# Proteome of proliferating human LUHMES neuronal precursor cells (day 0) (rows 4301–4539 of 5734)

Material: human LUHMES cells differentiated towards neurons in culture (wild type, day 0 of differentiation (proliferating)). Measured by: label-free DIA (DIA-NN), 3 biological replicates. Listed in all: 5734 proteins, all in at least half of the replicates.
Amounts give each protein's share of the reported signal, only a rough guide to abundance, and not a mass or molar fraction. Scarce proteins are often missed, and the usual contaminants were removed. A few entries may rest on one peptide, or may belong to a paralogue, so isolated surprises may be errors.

| symbol | description | amount (ppm) | seen in |
| --- | --- | --- | --- |
| SLC7A6 | Y+L amino acid transporter 2 | 15 | 3/3 |
| EXOC6B | Exocyst complex component 6B | 15 | 3/3 |
| KCTD9 | BTB/POZ domain-containing protein KCTD9 | 15 | 3/3 |
| VPS52 | Vacuolar protein sorting-associated protein 52 homolog | 15 | 3/3 |
| HAUS6 | HAUS augmin-like complex subunit 6 | 15 | 3/3 |
| MEST | Mesoderm-specific transcript homolog protein | 15 | 3/3 |
| PTCD2 | Pentatricopeptide repeat-containing protein 2, mitochondrial | 15 | 2/3 |
| ZNF346 | Zinc finger protein 346 | 15 | 3/3 |
| CHMP2B | Charged multivesicular body protein 2b | 15 | 3/3 |
| SPAST | Spastin | 15 | 3/3 |
| MICAL1 | [F-actin]-monooxygenase MICAL1 | 15 | 3/3 |
| SFSWAP | Splicing factor, suppressor of white-apricot homolog | 15 | 2/3 |
| CDCA2 | Cell division cycle-associated protein 2 | 15 | 3/3 |
| WDR81 | WD repeat-containing protein 81 | 15 | 3/3 |
| ACTR6 | Actin-related protein 6 | 15 | 3/3 |
| DDX55 | ATP-dependent RNA helicase DDX55 | 15 | 3/3 |
| AIRIM | AFG2-interacting ribosome maturation factor | 15 | 3/3 |
| CCDC97 | Coiled-coil domain-containing protein 97 | 15 | 3/3 |
| PCYT2 | Ethanolamine-phosphate cytidylyltransferase | 15 | 2/3 |
| NUF2 | Kinetochore protein Nuf2 | 15 | 3/3 |
| ZNF830 | Zinc finger protein 830 | 15 | 3/3 |
| ISCA2 | Iron-sulfur cluster assembly 2 homolog, mitochondrial | 15 | 3/3 |
| KATNA1 | Katanin p60 ATPase-containing subunit A1 | 15 | 3/3 |
| LIPA | Lysosomal acid lipase/cholesteryl ester hydrolase | 15 | 3/3 |
| MAN2A1 | Alpha-mannosidase 2 | 15 | 3/3 |
| STK10 | Serine/threonine-protein kinase 10 | 15 | 3/3 |
| MYL6B | Myosin light chain 6B | 15 | 3/3 |
| ERBIN | Erbin | 15 | 3/3 |
| PAK1 | Serine/threonine-protein kinase PAK 1 | 15 | 3/3 |
| KDM2B | Lysine-specific demethylase 2B | 15 | 2/3 |
| STAT5B | Signal transducer and activator of transcription 5B | 15 | 3/3 |
| SUV39H1 | Histone-lysine N-methyltransferase SUV39H1 | 15 | 3/3 |
| SMARCD3 | SWI/SNF-related matrix-associated actin-dependent regulator of chromatin subfamily D member 3 | 15 | 3/3 |
| PRPF18 | Pre-mRNA-splicing factor 18 | 15 | 3/3 |
| KDELR1 | ER lumen protein-retaining receptor 1 | 15 | 3/3 |
| MASTL | Serine/threonine-protein kinase greatwall | 15 | 3/3 |
| TADA3 | Transcriptional adapter 3 | 15 | 2/3 |
| MOV10 | Helicase MOV-10 | 15 | 3/3 |
| KALRN | Kalirin | 15 | 2/3 |
| TTC38 | Tetratricopeptide repeat protein 38 | 15 | 3/3 |
| SEL1L | Protein sel-1 homolog 1 | 15 | 3/3 |
| YJU2 | Splicing factor YJU2 | 15 | 3/3 |
| KIF3A | Kinesin-like protein KIF3A | 15 | 3/3 |
| PYURF | Protein preY, mitochondrial | 15 | 3/3 |
| TLK2 | Serine/threonine-protein kinase tousled-like 2 | 15 | 3/3 |
| ZFYVE16 | Zinc finger FYVE domain-containing protein 16 | 15 | 3/3 |
| SMG1 | Serine/threonine-protein kinase SMG1 | 15 | 3/3 |
| MOCS3 | Adenylyltransferase and sulfurtransferase MOCS3 | 15 | 3/3 |
| CAMLG | Guided entry of tail-anchored proteins factor CAMLG | 15 | 2/3 |
| RLIG1 | RNA ligase 1 | 15 | 3/3 |
| CYB5R4 | Cytochrome b5 reductase 4 | 15 | 3/3 |
| MED27 | Mediator of RNA polymerase II transcription subunit 27 | 15 | 3/3 |
| MIOS | GATOR2 complex protein MIOS | 15 | 3/3 |
| TMEM161A | Transmembrane protein 161A | 15 | 3/3 |
| MTMR6 | Phosphatidylinositol-3,5-bisphosphate 3-phosphatase MTMR6 | 15 | 3/3 |
| FBXL18 | F-box/LRR-repeat protein 18 | 15 | 3/3 |
| SAPCD2 | Suppressor APC domain-containing protein 2 | 15 | 3/3 |
| MAP4K5 | Mitogen-activated protein kinase kinase kinase kinase 5 | 15 | 3/3 |
| WNK2 | Serine/threonine-protein kinase WNK2 | 15 | 3/3 |
| CAMK2B | Calcium/calmodulin-dependent protein kinase type II subunit beta | 15 | 3/3 |
| ZZEF1 | Zinc finger ZZ-type and EF-hand domain-containing protein 1 | 15 | 3/3 |
| PALM2AKAP2 | PALM2-AKAP2 fusion protein | 15 | 3/3 |
| NR2F6 | Nuclear receptor subfamily 2 group F member 6 | 15 | 3/3 |
| PDSS1 | All trans-polyprenyl-diphosphate synthase PDSS1 | 15 | 3/3 |
| RUNX1T1 | Protein CBFA2T1 | 15 | 3/3 |
| CMAS | N-acylneuraminate cytidylyltransferase | 14 | 3/3 |
| SLC1A4 | Neutral amino acid transporter A | 14 | 3/3 |
| ZC3H7A | Zinc finger CCCH domain-containing protein 7A | 14 | 3/3 |
| KIF13B | Kinesin-like protein KIF13B | 14 | 3/3 |
| CEP43 | Centrosomal protein 43 | 14 | 3/3 |
| CETN2 | Centrin-2 | 14 | 3/3 |
| PPP4R3B | Serine/threonine-protein phosphatase 4 regulatory subunit 3B | 14 | 3/3 |
| ZGPAT | Zinc finger CCCH-type with G patch domain-containing protein | 14 | 3/3 |
| NDRG1 | Protein NDRG1 | 14 | 3/3 |
| WRN | Bifunctional 3'-5' exonuclease/ATP-dependent helicase WRN | 14 | 3/3 |
| GLCE | D-glucuronyl C5-epimerase | 14 | 3/3 |
| CHCHD6 | MICOS complex subunit MIC25 | 14 | 3/3 |
| RNF25 | E3 ubiquitin-protein ligase RNF25 | 14 | 3/3 |
| TPD52 | Tumor protein D52 | 14 | 3/3 |
| DGKZ | Diacylglycerol kinase zeta | 14 | 3/3 |
| P3H4 | Endoplasmic reticulum protein SC65 | 14 | 3/3 |
| CHTF18 | Chromosome transmission fidelity protein 18 homolog | 14 | 3/3 |
| ALG8 | Dolichyl pyrophosphate Glc1Man9GlcNAc2 alpha-1,3-glucosyltransferase | 14 | 2/3 |
| GTF2H4 | General transcription factor IIH subunit 4 | 14 | 3/3 |
| FASTKD1 | FAST kinase domain-containing protein 1, mitochondrial | 14 | 3/3 |
| CST3 | Cystatin-C | 14 | 2/3 |
| DDX19A | ATP-dependent RNA helicase DDX19A | 14 | 2/3 |
| RSBN1L | Lysine-specific demethylase RSBN1L | 14 | 3/3 |
| SOWAHC | Ankyrin repeat domain-containing protein SOWAHC | 14 | 3/3 |
| PARL | Presenilin-associated rhomboid-like protein, mitochondrial | 14 | 3/3 |
| ARFGEF2 | Brefeldin A-inhibited guanine nucleotide-exchange protein 2 | 14 | 3/3 |
| ABLIM1 | Actin-binding LIM protein 1 | 14 | 3/3 |
| LUZP1 | Leucine zipper protein 1 | 14 | 3/3 |
| MEAF6 | Chromatin modification-related protein MEAF6 | 14 | 3/3 |
| GPAT4 | Glycerol-3-phosphate acyltransferase 4 | 14 | 3/3 |
| PSEN1 | Presenilin-1 | 14 | 3/3 |
| ERGIC3 | Endoplasmic reticulum-Golgi intermediate compartment protein 3 | 14 | 3/3 |
| NDC80 | Kinetochore protein NDC80 homolog | 14 | 3/3 |
| NAA30 | N-alpha-acetyltransferase 30 | 14 | 2/3 |
| UHRF2 | E3 ubiquitin-protein ligase UHRF2 | 14 | 3/3 |
| TRAM1 | Translocating chain-associated membrane protein 1 | 14 | 3/3 |
| CAMSAP2 | Calmodulin-regulated spectrin-associated protein 2 | 14 | 3/3 |
| PPM1E | Protein phosphatase 1E | 14 | 3/3 |
| USP16 | Ubiquitin carboxyl-terminal hydrolase 16 | 14 | 3/3 |
| CD59 | CD59 glycoprotein | 14 | 3/3 |
| SAMHD1 | Deoxynucleoside triphosphate triphosphohydrolase SAMHD1 | 14 | 3/3 |
| DVL3 | Segment polarity protein dishevelled homolog DVL-3 | 14 | 3/3 |
| SEC61A2 | Protein transport protein Sec61 subunit alpha isoform 2 | 14 | 3/3 |
| FBRSL1 | Fibrosin-1-like protein | 14 | 3/3 |
| COMTD1 | Catechol O-methyltransferase domain-containing protein 1 | 14 | 3/3 |
| VTI1B | Vesicle transport through interaction with t-SNAREs homolog 1B | 14 | 3/3 |
| HMG20A | High mobility group protein 20A | 14 | 3/3 |
| OARD1 | ADP-ribose glycohydrolase OARD1 | 14 | 3/3 |
| RMND5A | E3 ubiquitin-protein transferase RMND5A | 14 | 3/3 |
| ADD3 | Gamma-adducin | 14 | 3/3 |
| RAB11FIP2 | Rab11 family-interacting protein 2 | 14 | 3/3 |
| SCAF1 | Splicing factor, arginine/serine-rich 19 | 14 | 3/3 |
| IPO13 | Importin-13 | 14 | 3/3 |
| CCNT1 | Cyclin-T1 | 14 | 3/3 |
| SNIP1 | Smad nuclear-interacting protein 1 | 14 | 3/3 |
| PRDM10 | PR domain zinc finger protein 10 | 14 | 2/3 |
| PTPMT1 | Phosphatidylglycerophosphatase and protein-tyrosine phosphatase 1 | 14 | 2/3 |
| SOAT1 | Sterol O-acyltransferase 1 | 14 | 3/3 |
| MKLN1 | Muskelin | 14 | 3/3 |
| SLC35B1 | Solute carrier family 35 member B1 | 14 | 3/3 |
| POLG | DNA polymerase subunit gamma-1 | 14 | 3/3 |
| CCDC12 | Coiled-coil domain-containing protein 12 | 14 | 3/3 |
| NOL8 | Nucleolar protein 8 | 14 | 3/3 |
| MLLT11 | Protein AF1q | 14 | 3/3 |
| JADE3 | Protein Jade-3 | 14 | 3/3 |
| MAD2L2 | Mitotic spindle assembly checkpoint protein MAD2B | 14 | 3/3 |
| CABP7 | Calcium-binding protein 7 | 14 | 2/3 |
| SUOX | Sulfite oxidase, mitochondrial | 14 | 3/3 |
| GPC6 | Glypican-6 | 14 | 2/3 |
| PPFIA2 | Liprin-alpha-2 | 14 | 2/3 |
| RBM33 | RNA-binding protein 33 | 14 | 3/3 |
| CCS | Copper chaperone for superoxide dismutase | 14 | 3/3 |
| CAAP1 | Caspase activity and apoptosis inhibitor 1 | 14 | 3/3 |
| STX4 | Syntaxin-4 | 14 | 2/3 |
| NUP42 | Nucleoporin NUP42 | 14 | 3/3 |
| NKX2-2 | Homeobox protein Nkx-2.2 | 14 | 2/3 |
| STXBP3 | Syntaxin-binding protein 3 | 14 | 3/3 |
| SHPRH | E3 ubiquitin-protein ligase SHPRH | 14 | 2/3 |
| ELP5 | Elongator complex protein 5 | 14 | 3/3 |
| XPC | DNA repair protein complementing XP-C cells | 14 | 3/3 |
| NUMBL | Numb-like protein | 14 | 2/3 |
| PTPN12 | Tyrosine-protein phosphatase non-receptor type 12 | 14 | 3/3 |
| CAMSAP1 | Calmodulin-regulated spectrin-associated protein 1 | 14 | 3/3 |
| TMEM9 | Proton-transporting V-type ATPase complex assembly regulator TMEM9 | 14 | 3/3 |
| BAG1 | BAG family molecular chaperone regulator 1 | 14 | 3/3 |
| NAA35 | N-alpha-acetyltransferase 35, NatC auxiliary subunit | 14 | 3/3 |
| NSD3 | Histone-lysine N-methyltransferase NSD3 | 14 | 3/3 |
| PTOV1 | Prostate tumor-overexpressed gene 1 protein | 14 | 3/3 |
| PPP1R14A | Protein phosphatase 1 regulatory subunit 14A | 13 | 3/3 |
| ARID1B | AT-rich interactive domain-containing protein 1B | 13 | 3/3 |
| EIF2AK4 | eIF-2-alpha kinase GCN2 | 13 | 3/3 |
| SETD1A | Histone-lysine N-methyltransferase SETD1A | 13 | 3/3 |
| NEDD4L | E3 ubiquitin-protein ligase NEDD4-like | 13 | 3/3 |
| SMC5 | Structural maintenance of chromosomes protein 5 | 13 | 3/3 |
| NCOR1 | Nuclear receptor corepressor 1 | 13 | 3/3 |
| NPR2 | Atrial natriuretic peptide receptor 2 | 13 | 3/3 |
| RSBN1 | Lysine-specific demethylase 9 | 13 | 3/3 |
| FPGS | Folylpolyglutamate synthase, mitochondrial | 13 | 3/3 |
| PGM2L1 | Glucose 1,6-bisphosphate synthase | 13 | 3/3 |
| UQCC3 | Ubiquinol-cytochrome-c reductase complex assembly factor 3 | 13 | 3/3 |
| SCO2 | Protein SCO2 homolog, mitochondrial | 13 | 3/3 |
| NUB1 | NEDD8 ultimate buster 1 | 13 | 3/3 |
| TRIT1 | tRNA dimethylallyltransferase | 13 | 3/3 |
| CNIH1 | Protein cornichon homolog 1 | 13 | 2/3 |
| MOB3B | MOB kinase activator 3B | 13 | 3/3 |
| ACP2 | Lysosomal acid phosphatase | 13 | 2/3 |
| WIPF2 | WAS/WASL-interacting protein family member 2 | 13 | 3/3 |
| ORMDL1 | ORM1-like protein 1 | 13 | 3/3 |
| ACSF2 | Medium-chain acyl-CoA ligase ACSF2, mitochondrial | 13 | 3/3 |
| PTGR3 | Prostaglandin reductase 3 | 13 | 3/3 |
| B2M | Beta-2-microglobulin | 13 | 3/3 |
| RAB8B | Ras-related protein Rab-8B | 13 | 2/3 |
| ZBTB8OS | Protein archease | 13 | 3/3 |
| BSCL2 | Seipin | 13 | 2/3 |
| TBC1D17 | TBC1 domain family member 17 | 13 | 2/3 |
| SHQ1 | Protein SHQ1 homolog | 13 | 3/3 |
| SMG5 | Nonsense-mediated mRNA decay factor SMG5 | 13 | 3/3 |
| AFF4 | AF4/FMR2 family member 4 | 13 | 3/3 |
| FLCN | Folliculin | 13 | 3/3 |
| PLCH1 | 1-phosphatidylinositol 4,5-bisphosphate phosphodiesterase eta-1 | 13 | 2/3 |
| LIN7A | Protein lin-7 homolog A | 13 | 3/3 |
| GABPB1 | GA-binding protein subunit beta-1 | 13 | 3/3 |
| MYCBP2 | E3 ubiquitin-protein ligase MYCBP2 | 13 | 3/3 |
| WDR45B | WD repeat domain phosphoinositide-interacting protein 3 | 13 | 2/3 |
| STK32C | Serine/threonine-protein kinase 32C | 13 | 3/3 |
| CAT | Catalase | 13 | 3/3 |
| ADD2 | Beta-adducin | 13 | 2/3 |
| CHCHD5 | Coiled-coil-helix-coiled-coil-helix domain-containing protein 5 | 13 | 3/3 |
| RNF181 | E3 ubiquitin-protein ligase RNF181 | 13 | 2/3 |
| NET1 | Neuroepithelial cell-transforming gene 1 protein | 13 | 3/3 |
| NGLY1 | Peptide-N(4)-(N-acetyl-beta-glucosaminyl)asparagine amidase | 13 | 3/3 |
| C17orf75 | Protein Njmu-R1 | 13 | 3/3 |
| ZNF516 | Zinc finger protein 516 | 13 | 3/3 |
| HSPB1 | Heat shock protein beta-1 | 13 | 3/3 |
| MPV17 | Mitochondrial inner membrane protein Mpv17 | 13 | 3/3 |
| RIN1 | Ras and Rab interactor 1 | 13 | 3/3 |
| NAGK | N-acetyl-D-glucosamine kinase | 13 | 3/3 |
| ARG2 | Arginase-2, mitochondrial | 13 | 3/3 |
| RBM7 | RNA-binding protein 7 | 13 | 2/3 |
| GDAP1 | Ganglioside-induced differentiation-associated protein 1 | 13 | 2/3 |
| CFAP36 | Cilia- and flagella-associated protein 36 | 13 | 3/3 |
| MALSU1 | Mitochondrial assembly of ribosomal large subunit protein 1 | 13 | 3/3 |
| SLC25A32 | Solute carrier family 25 member 32 | 13 | 3/3 |
| ACAD10 | Acyl-CoA dehydrogenase family member 10 | 13 | 3/3 |
| CCNL1 | Cyclin-L1 | 13 | 3/3 |
| PPFIBP1 | Liprin-beta-1 | 13 | 3/3 |
| COG1 | Conserved oligomeric Golgi complex subunit 1 | 13 | 3/3 |
| LIMD1 | LIM domain-containing protein 1 | 13 | 3/3 |
| MORC3 | MORC family CW-type zinc finger protein 3 | 13 | 3/3 |
| WDR41 | WD repeat-containing protein 41 | 13 | 3/3 |
| GPM6A | Neuronal membrane glycoprotein M6-a | 13 | 2/3 |
| HERC1 | Probable E3 ubiquitin-protein ligase HERC1 | 13 | 3/3 |
| ODR4 | Protein odr-4 homolog | 13 | 3/3 |
| AMD1 | S-adenosylmethionine decarboxylase proenzyme | 13 | 3/3 |
| TBC1D22A | TBC1 domain family member 22A | 13 | 3/3 |
| CTNND2 | Catenin delta-2 | 13 | 3/3 |
| IKBKG | NF-kappa-B essential modulator | 13 | 3/3 |
| FBXL12 | F-box/LRR-repeat protein 12 | 13 | 3/3 |
| NGFR | Tumor necrosis factor receptor superfamily member 16 | 13 | 3/3 |
| LRCH2 | Leucine-rich repeat and calponin homology domain-containing protein 2 | 13 | 3/3 |
| ARMC9 | LisH domain-containing protein ARMC9 | 13 | 2/3 |
| FBXO30 | F-box only protein 30 | 13 | 3/3 |
| RAB40C | Ras-related protein Rab-40C | 13 | 3/3 |
| OXNAD1 | Oxidoreductase NAD-binding domain-containing protein 1 | 13 | 2/3 |
| PBX2 | Pre-B-cell leukemia transcription factor 2 | 13 | 3/3 |
| TTBK1 | Tau-tubulin kinase 1 | 13 | 2/3 |
| ACBD5 | Acyl-CoA-binding domain-containing protein 5 | 13 | 3/3 |
| HAUS7 | HAUS augmin-like complex subunit 7 | 13 | 3/3 |
| PIP4K2B | Phosphatidylinositol 5-phosphate 4-kinase type-2 beta | 13 | 3/3 |
| CCNL2 | Cyclin-L2 | 13 | 3/3 |
| UQCC5 | Ubiquinol-cytochrome c reductase complex assembly factor 5 | 13 | 3/3 |
| UTP23 | rRNA-processing protein UTP23 homolog | 13 | 3/3 |
| TLE5 | TLE family member 5 | 13 | 2/3 |
| RAVER2 | Ribonucleoprotein PTB-binding 2 | 13 | 3/3 |